LIN7B – Protein lin-7 homolog B, Homo sapiens

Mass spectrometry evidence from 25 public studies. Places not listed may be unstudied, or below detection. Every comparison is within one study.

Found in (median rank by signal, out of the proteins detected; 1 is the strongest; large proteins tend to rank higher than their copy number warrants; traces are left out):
• hCMEC/D3 cells: #480 of 3200 (1 study)
• frontal cortex: #2100 of 5500 (2 studies, 1400 to 2900)
• substantia nigra: #2100 of 5000 (2 studies, 1300 to 2900)
• middle temporal gyrus: #1700 of 3200 (1 study)
• sensorimotor cortex: #1800 of 3200 (1 study)
• cerebral cortex: #2100 of 4100 (2 studies, 1600 to 2500)
• synovial fibroblasts: #1500 of 2200 (1 study)
• prefrontal cortex: #3300 of 8500 (1 study)
• perirhinal cortex: #2700 of 4900 (1 study)
• CA1 region of hippocampus: #3000 of 5300 (1 study)
• cortical organoids: #3500 of 6100 (1 study)
• hippocampus: #3100 of 4700 (2 studies, 2800 to 3400)
• articular chondrocytes: #4400 of 7200 (1 study)
• iPSC-derived neurons: #4600 of 6600 (1 study)
• white matter: #4800 of 6900 (1 study)
• BT-20 cells: #5600 of 8100 (1 study)
• medulloblastoma: #5700 of 8200 (1 study)

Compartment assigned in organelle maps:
• nucleus (UniProt gives cell membrane and basolateral cell membrane): SGBS preadipocytes
• plasma membrane: iNeurons

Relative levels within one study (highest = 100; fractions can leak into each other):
• HCC70 cells 100, HCC1954 cells 51, HCC1937 cells 42, MCF7 cells 38, down to SK-BR-3 cells 34
• HCC1419 cells 100, T47D cells 76, HCC1143 cells 71, MCF7 cells 69, down to CAL-51 cells 45
• SUM185PE cells 100, HCC2157 cells 55, HCC1937 cells 51, MDA-MB-453 cells 49, down to HCC1599 cells 33

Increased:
• 10-week cortical organoids differentiated from human induced pluripotent stem cells vs human induced pluripotent stem cells (UCLiOO017-A-1 line) | cortical organoids (IDMA medium) vs undifferentiated iPSCs | quantified only in IDMA organoid (n=3)
• human hiPSC-derived Ngn2-induced neurons vs human hiPSCs | Ngn2-induced neurons (18 days) vs hiPSCs | 4.4-fold (n=2)
• human iPSC-derived cells carrying doxycycline-inducible NGN2, cultured feeder-free | day 7 of neuronal induction vs undifferentiated iPSCs | quantified only in Day 7 neurons (n=3)
• human iPSC-derived cells carrying doxycycline-inducible NGN2, cultured feeder-free | day 14 of neuronal induction vs undifferentiated iPSCs | quantified only in Day 14 neurons (n=3)

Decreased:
• frontal cortex tissue homogenates from human donors | cerebral amyloid angiopathy vs non-demented controls (Braak 0-3) | 1.5-fold (n=5)
• human induced pluripotent stem cells 201B7 vs human dermal fibroblasts HDF1388 in culture | iPSC 201B7 vs parental dermal fibroblasts | 2.8-fold (n=3)